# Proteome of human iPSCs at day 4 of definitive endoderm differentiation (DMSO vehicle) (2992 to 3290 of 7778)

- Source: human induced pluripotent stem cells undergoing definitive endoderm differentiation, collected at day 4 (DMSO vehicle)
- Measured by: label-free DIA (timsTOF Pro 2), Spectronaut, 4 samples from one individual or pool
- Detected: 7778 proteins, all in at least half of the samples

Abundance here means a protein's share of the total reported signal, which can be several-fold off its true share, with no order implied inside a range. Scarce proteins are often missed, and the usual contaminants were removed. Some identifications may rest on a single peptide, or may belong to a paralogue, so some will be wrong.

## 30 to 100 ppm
AAMP (Angio-associated migratory cell protein); ABCD3 (ATP-binding cassette sub-family D member 3); ABCF3 (ATP-binding cassette sub-family F member 3); ACAP2 (Arf-GAP with coiled-coil, ANK repeat and PH domain-containing protein 2); ADPRS (ADP-ribosylhydrolase ARH3); AGPAT2 (1-acyl-sn-glycerol-3-phosphate acyltransferase beta); AHCTF1 (Protein ELYS); ALDH4A1 (Delta-1-pyrroline-5-carboxylate dehydrogenase, mitochondrial).
AMFR (E3 ubiquitin-protein ligase AMFR); ANO10 (Anoctamin-10); AP1G2 (AP-1 complex subunit gamma-like 2); ARAP1 (Arf-GAP with Rho-GAP domain, ANK repeat and PH domain-containing protein 1); ARFIP2 (Arfaptin-2); ARL6IP1 (ADP-ribosylation factor-like protein 6-interacting protein 1); ATG7 (Ubiquitin-like modifier-activating enzyme ATG7); ATL3 (Atlastin-3).
ATP5MC2 (ATP synthase F(0) complex subunit C2, mitochondrial); ATRAID (All-trans retinoic acid-induced differentiation factor); ATRN (Attractin); B3GAT3 (Galactosylgalactosylxylosylprotein 3-beta-glucuronosyltransferase 3); BAG3 (BAG family molecular chaperone regulator 3); BCKDHB (2-oxoisovalerate dehydrogenase subunit beta, mitochondrial); BET1L (BET1-like protein); BPTF (Nucleosome-remodeling factor subunit BPTF).
BRAP (BRCA1-associated protein); C11orf68 (UPF0696 protein C11orf68); C15orf40 (UPF0235 protein C15orf40); C1orf122 (Uncharacterized protein C1orf122); C5orf22 (UPF0489 protein C5orf22); CARMIL1 (F-actin-uncapping protein LRRC16A); CCDC134 (Coiled-coil domain-containing protein 134); CDC23 (Cell division cycle protein 23 homolog).
CDCA7L (Cell division cycle-associated 7-like protein); CDK5 (Cyclin-dependent kinase 5); CDK5RAP2 (CDK5 regulatory subunit-associated protein 2); CERT1 (Ceramide transfer protein); CGN (Cingulin); CHAMP1 (Chromosome alignment-maintaining phosphoprotein 1); CHEK1 (Serine/threonine-protein kinase Chk1); CHST14 (Carbohydrate sulfotransferase 14).
CIP2A (Protein CIP2A); CMC1 (COX assembly mitochondrial protein homolog); COA3 (Cytochrome c oxidase assembly factor 3 homolog, mitochondrial); COA6 (Cytochrome c oxidase assembly factor 6 homolog); COL3A1 (Collagen alpha-1(III) chain); COL4A2 (Collagen alpha-2(IV) chain); COL4A6 (Collagen alpha-6(IV) chain); CRLF3 (Cytokine receptor-like factor 3).
CTDP1 (RNA polymerase II subunit A C-terminal domain phosphatase); CWF19L1 (CWF19-like protein 1); DHRS1 (Dehydrogenase/reductase SDR family member 1); DHX29 (ATP-dependent RNA helicase DHX29); DLG5 (Disks large homolog 5); DNAH17 (Dynein axonemal heavy chain 17); DNAJC1 (DnaJ homolog subfamily C member 1); DNM3 (Dynamin-3).
DOCK1 (Dedicator of cytokinesis protein 1); DSC2 (Desmocollin-2); DSTYK (Dual serine/threonine and tyrosine protein kinase); DUSP12 (Dual specificity protein phosphatase 12); ECT2 (Protein ECT2); EDC3 (Enhancer of mRNA-decapping protein 3); EIF2B1 (Translation initiation factor eIF2B subunit alpha); EIF2B3 (Translation initiation factor eIF2B subunit gamma).
ELMOD2 (ELMO domain-containing protein 2); EP400 (E1A-binding protein p400); EPHB2 (Ephrin type-B receptor 2); EPS15L1 (Epidermal growth factor receptor substrate 15-like 1); ERAP1 (Endoplasmic reticulum aminopeptidase 1); ERCC2 (General transcription and DNA repair factor IIH helicase subunit XPD); ESD (S-formylglutathione hydrolase); FAM120A (Constitutive coactivator of PPAR-gamma-like protein 1).
FARP1 (FERM, ARHGEF and pleckstrin domain-containing protein 1); FASTKD5 (FAST kinase domain-containing protein 5, mitochondrial); FIBP (Acidic fibroblast growth factor intracellular-binding protein); FSTL1 (Follistatin-related protein 1); FTH1 (Ferritin heavy chain); FTL (Ferritin light chain); FTO (Alpha-ketoglutarate-dependent dioxygenase FTO); G6PC3 (Glucose-6-phosphatase 3).
GALNT7 (N-acetylgalactosaminyltransferase 7); GALNTL5 (Inactive polypeptide N-acetylgalactosaminyltransferase-like protein 5); GCDH (Glutaryl-CoA dehydrogenase, mitochondrial); GCLC (Glutamate--cysteine ligase catalytic subunit); GFER (FAD-linked sulfhydryl oxidase ALR); GPAT3 (Glycerol-3-phosphate acyltransferase 3); GRWD1 (Glutamate-rich WD repeat-containing protein 1); GSK3B (Glycogen synthase kinase-3 beta).
GTF3C2 (General transcription factor 3C polypeptide 2); H1-0 (Histone H1.0); HIKESHI (Protein Hikeshi); HIP1 (Huntingtin-interacting protein 1); HPDL (4-hydroxyphenylpyruvate dioxygenase-like protein); HPS5 (BLOC-2 complex member HPS5); HRAS (GTPase HRas); HS2ST1 (Heparan sulfate 2-O-sulfotransferase 1).
IFITM3 (Interferon-induced transmembrane protein 3); INTS4 (Integrator complex subunit 4); IQCB1 (IQ calmodulin-binding motif-containing protein 1); ISG20 (Interferon-stimulated gene 20 kDa protein); JTB (Protein JTB); KIF1B (Kinesin-like protein KIF1B); KIF22 (Kinesin-like protein KIF22); KLC1 (Kinesin light chain 1).
KLC2 (Kinesin light chain 2); KLHL4 (Kelch-like protein 4); KNOP1 (Lysine-rich nucleolar protein 1); L1RE1 (LINE-1 retrotransposable element ORF1 protein); LAMA1 (Laminin subunit alpha-1); LAMP2 (Lysosome-associated membrane glycoprotein 2); LAMTOR3 (Ragulator complex protein LAMTOR3); LAPTM4B (Lysosomal-associated transmembrane protein 4B).
LDAH (Lipid droplet-associated hydrolase); LEO1 (RNA polymerase-associated protein LEO1); LRATD2 (Protein LRATD2); LRP1 (Prolow-density lipoprotein receptor-related protein 1); LRPAP1 (Alpha-2-macroglobulin receptor-associated protein); LRRC37A2/LRRC37A (Leucine-rich repeat-containing protein 37A2); LTV1 (Protein LTV1 homolog); LXN (Latexin).
MAGED4 (Melanoma-associated antigen D4); MAP2K4 (Dual specificity mitogen-activated protein kinase kinase 4); MAP2K6 (Dual specificity mitogen-activated protein kinase kinase 6); MAP7D1 (MAP7 domain-containing protein 1); MED12 (Mediator of RNA polymerase II transcription subunit 12); MED18 (Mediator of RNA polymerase II transcription subunit 18); METTL9 (Protein-L-histidine N-pros-methyltransferase); MGAT2 (Alpha-1,6-mannosyl-glycoprotein 2-beta-N-acetylglucosaminyltransferase).
MGME1 (Mitochondrial genome maintenance exonuclease 1); MIX23 (Protein MIX23); MKI67 (Proliferation marker protein Ki-67); MPP2 (MAGUK p55 subfamily member 2); MRPL28 (Large ribosomal subunit protein bL28m); MRPL57 (Large ribosomal subunit protein mL63); MSI2 (RNA-binding protein Musashi homolog 2); MSMO1 (Methylsterol monooxygenase 1).
MT1G (Metallothionein-1G); MTFP1 (Mitochondrial fission process protein 1); MTOR (Serine/threonine-protein kinase mTOR); MTX3 (Metaxin-3); MVB12A (Multivesicular body subunit 12A); MYL4 (Myosin light chain 4); NAA35 (N-alpha-acetyltransferase 35, NatC auxiliary subunit); NCOA3 (Nuclear receptor coactivator 3).
NDUFS8 (NADH dehydrogenase [ubiquinone] iron-sulfur protein 8, mitochondrial); NEDD1 (Protein NEDD1); NEDD4L (E3 ubiquitin-protein ligase NEDD4-like); NFYC (Nuclear transcription factor Y subunit gamma); NHLRC2 (NHL repeat-containing protein 2); NIT1 (Deaminated glutathione amidase); NME3 (Nucleoside diphosphate kinase 3); NOP53 (Ribosome biogenesis protein NOP53).
NOTCH3 (Neurogenic locus notch homolog protein 3); NQO2 (Ribosyldihydronicotinamide dehydrogenase [quinone]); NRBP1 (Nuclear receptor-binding protein); NSUN6 (tRNA (cytosine(72)-C(5))-methyltransferase NSUN6); NUDT1 (Oxidized purine nucleoside triphosphate hydrolase); NUDT2 (Bis(5'-nucleosyl)-tetraphosphatase [asymmetrical]); OARD1 (ADP-ribose glycohydrolase OARD1); OCIAD2 (OCIA domain-containing protein 2).
OGFR (Opioid growth factor receptor); OSBPL8 (Oxysterol-binding protein-related protein 8); OSTF1 (Osteoclast-stimulating factor 1); OVCA2 (Esterase OVCA2); OXCT1 (Succinyl-CoA:3-ketoacid coenzyme A transferase 1, mitochondrial); P3H4 (Endoplasmic reticulum protein SC65); PACS1 (Phosphofurin acidic cluster sorting protein 1); PALM (Paralemmin-1).
PARD6B (Partitioning defective 6 homolog beta); PARVA (Alpha-parvin); PAXBP1 (PAX3- and PAX7-binding protein 1); PBK (Lymphokine-activated killer T-cell-originated protein kinase); PBX2 (Pre-B-cell leukemia transcription factor 2); PCBP3 (Poly(rC)-binding protein 3); PDK3 ([Pyruvate dehydrogenase (acetyl-transferring)] kinase isozyme 3, mitochondrial); PDPR (Pyruvate dehydrogenase phosphatase regulatory subunit, mitochondrial).
PGGT1B (Geranylgeranyl transferase type-1 subunit beta); PHF8 (Histone lysine demethylase PHF8); PIK3C3 (Phosphatidylinositol 3-kinase catalytic subunit type 3); PIK3R4 (Phosphoinositide 3-kinase regulatory subunit 4); PLBD2 (Putative phospholipase B-like 2); PMVK (Phosphomevalonate kinase); PNKP (Bifunctional polynucleotide phosphatase/kinase); PNO1 (RNA-binding protein PNO1).
POGLUT1 (Protein O-glucosyltransferase 1); POLA2 (DNA polymerase alpha subunit B); POLG (DNA polymerase subunit gamma-1); POLR1E (DNA-directed RNA polymerase I subunit RPA49); POLR2L (DNA-directed RNA polymerases I, II, and III subunit RPABC5); POLR2M (DNA-directed RNA polymerase II subunit GRINL1A); POLR3K (DNA-directed RNA polymerase III subunit RPC10); POP7 (Ribonuclease P protein subunit p20).
POU2F1 (POU domain, class 2, transcription factor 1); POU5F1 (POU domain, class 5, transcription factor 1); PPA2 (Inorganic pyrophosphatase 2, mitochondrial); PPIL1 (Peptidyl-prolyl cis-trans isomerase-like 1); PPP2R1B (Serine/threonine-protein phosphatase 2A 65 kDa regulatory subunit A beta isoform); PRIM1 (DNA primase small subunit); PRKD1 (Serine/threonine-protein kinase D1); PROS1 (Vitamin K-dependent protein S).
PRPF3 (U4/U6 small nuclear ribonucleoprotein Prp3); PRPS1L1 (Ribose-phosphate pyrophosphokinase 3); PRSS35 (Inactive serine protease 35); PTDSS1 (Phosphatidylserine synthase 1); PTPMT1 (Phosphatidylglycerophosphatase and protein-tyrosine phosphatase 1); PTRH2 (Peptidyl-tRNA hydrolase 2, mitochondrial); PUM2 (Pumilio homolog 2); PXN (Paxillin).
RAB3A (Ras-related protein Rab-3A); RAB3B (Ras-related protein Rab-3B); RAB3GAP1 (Rab3 GTPase-activating protein catalytic subunit); RAB5B (Ras-related protein Rab-5B); RAB6C (Ras-related protein Rab-6C); RABEPK (Rab9 effector protein with kelch motifs); RABGGTA (Geranylgeranyl transferase type-2 subunit alpha); RAP2B (Ras-related protein Rap-2b).
RBBP5 (Retinoblastoma-binding protein 5); RBM25 (RNA-binding protein 25); RBM42 (RNA-binding protein 42); RDH14 (Retinol dehydrogenase 14); RNF41 (E3 ubiquitin-protein ligase NRDP1); RNF7 (RING-box protein 2); RPA2 (Replication protein A 32 kDa subunit); RPAP1 (RNA polymerase II-associated protein 1).
RPRD1A (Regulation of nuclear pre-mRNA domain-containing protein 1A); RSRC2 (Arginine/serine-rich coiled-coil protein 2); RTCA (RNA 3'-terminal phosphate cyclase); SACS (Sacsin); SCAF8 (SR-related and CTD-associated factor 8); SCAMP4 (Secretory carrier-associated membrane protein 4); SEH1L (Nucleoporin SEH1); SELENOI (Ethanolaminephosphotransferase 1).
SF3A2 (Splicing factor 3A subunit 2); SH3GL3 (Endophilin-A3); SHB (SH2 domain-containing adapter protein B); SHISA2 (Protein shisa-2 homolog); SHPRH (E3 ubiquitin-protein ligase SHPRH); SIL1 (Nucleotide exchange factor SIL1); SLC25A36/SLC25A33 (Solute carrier family 25 member 36); SLC7A1 (High affinity cationic amino acid transporter 1).
SLU7 (Pre-mRNA-splicing factor SLU7); SMAP2 (Stromal membrane-associated protein 2); SMARCD3 (SWI/SNF-related matrix-associated actin-dependent regulator of chromatin subfamily D member 3); SMDT1 (Essential MCU regulator, mitochondrial); SMIM11 (Small integral membrane protein 11); SNTB2 (Beta-2-syntrophin); SORL1 (Sortilin-related receptor); SPAG9 (C-Jun-amino-terminal kinase-interacting protein 4).
SPINT1 (Kunitz-type protease inhibitor 1); SREK1 (Splicing regulatory glutamine/lysine-rich protein 1); SUCLG2 (Succinate--CoA ligase [GDP-forming] subunit beta, mitochondrial); SURF2 (Surfeit locus protein 2); SYNE2 (Nesprin-2); TAF7 (Transcription initiation factor TFIID subunit 7); TAGLN3 (Transgelin-3); TAOK1 (Serine/threonine-protein kinase TAO1).
TBC1D9B (TBC1 domain family member 9B); TBCE (Tubulin-specific chaperone E); TGIF1 (Homeobox protein TGIF1); TM7SF2 (Delta(14)-sterol reductase TM7SF2); TMED8 (Protein TMED8); TMEM230 (Transmembrane protein 230); TNIK (TRAF2 and NCK-interacting protein kinase); TPBG (Trophoblast glycoprotein).
TPST2 (Protein-tyrosine sulfotransferase 2); TRAPPC4 (Trafficking protein particle complex subunit 4); TRAPPC5 (Trafficking protein particle complex subunit 5); TRIM33 (E3 ubiquitin-protein ligase TRIM33); TRIOBP (TRIO and F-actin-binding protein); TRIP13 (Pachytene checkpoint protein 2 homolog); TRIP4 (Activating signal cointegrator 1); TRMT5 (tRNA (guanine(37)-N(1))-methyltransferase).
TRNT1 (CCA tRNA nucleotidyltransferase 1, mitochondrial); TTC4 (Tetratricopeptide repeat protein 4); TUBG1 (Tubulin gamma-1 chain); TUBGCP2 (Gamma-tubulin complex component 2); UBA5 (Ubiquitin-like modifier-activating enzyme 5); UBE2Q1 (Ubiquitin-conjugating enzyme E2 Q1); UBE2S (Ubiquitin-conjugating enzyme E2 S); UBE2Z (Ubiquitin-conjugating enzyme E2 Z).
UBL4A (Ubiquitin-like protein 4A); UBR3 (E3 ubiquitin-protein ligase UBR3); UBXN4 (UBX domain-containing protein 4); UCK2 (Uridine-cytidine kinase 2); UPF3B (Regulator of nonsense transcripts 3B); UQCC2 (Ubiquinol-cytochrome c reductase complex assembly factor 2); USP13 (Ubiquitin carboxyl-terminal hydrolase 13); USP48 (Ubiquitin carboxyl-terminal hydrolase 48).
UTP15 (U3 small nucleolar RNA-associated protein 15 homolog); VIL1 (Villin-1); VPS16 (Vacuolar protein sorting-associated protein 16 homolog); VPS53 (Vacuolar protein sorting-associated protein 53 homolog); WASHC4 (WASH complex subunit 4); WDR4 (tRNA (guanine-N(7)-)-methyltransferase non-catalytic subunit WDR4); WTAP (Pre-mRNA-splicing regulator WTAP); XPC (DNA repair protein complementing XP-C cells).
ZC3HC1 (Zinc finger C3HC-type protein 1); ZNF622 (Cytoplasmic 60S subunit biogenesis factor ZNF622); ZW10 (Centromere/kinetochore protein zw10 homolog).